== NADPH--cytochrome P450 reductase (Cpr) in Drosophila melanogaster ==

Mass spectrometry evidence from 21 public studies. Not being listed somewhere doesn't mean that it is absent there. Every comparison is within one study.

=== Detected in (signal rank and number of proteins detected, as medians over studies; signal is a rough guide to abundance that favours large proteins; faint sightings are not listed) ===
* male accessory gland; no. 90 of 1500 (1 study)
* whole body; no. 260 of 3100 (3 studies, 170 to 350)
* midgut; no. 220 of 1400 (3 studies, 210 to 280)
* female reproductive tract; no. 250 of 1700 (1 study)
* larva; no. 550 of 5100 (2 studies, 540 to 560)
* trachea; no. 220 of 700 (1 study)
* head; no. 560 of 4600 (4 studies, 300 to 1000)
* prepupa; no. 730 of 6900 (1 study)
* flight muscle; no. 470 of 2200 (1 study)
* testis; no. 840 of 5700 (1 study)
* S2R+ cells; no. 780 of 4200 (1 study)
* embryo; no. 810 of 1600 (1 study)

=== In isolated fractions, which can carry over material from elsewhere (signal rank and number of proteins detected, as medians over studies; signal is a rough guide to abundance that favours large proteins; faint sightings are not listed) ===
* S2 cells, lipid droplets; no. 110 of 4100 (1 study)
* L2-4 cells, membranes; no. 520 of 3900 (1 study)
* Kc167 cells, nucleus; no. 670 of 3600 (1 study)
* brain, mitochondria; no. 550 of 2000 (1 study)
* L2-4 cells, final pellet; no. 880 of 3300 (1 study)
* L2-4 cells, soluble nuclear extract; no. 970 of 3800 (1 study)

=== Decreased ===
* salm knockdown vs wild type — indirect flight muscles of adult Drosophila melanogaster — 1.7× (n=2)